HexCer 42:0;O4

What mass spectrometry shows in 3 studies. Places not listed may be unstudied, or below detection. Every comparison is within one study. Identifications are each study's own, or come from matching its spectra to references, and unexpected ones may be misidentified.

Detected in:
- tongue (Homo sapiens) [1 study]
- optic nerve (Mus musculus) [1 study]
- blood serum (Rattus norvegicus) [1 study]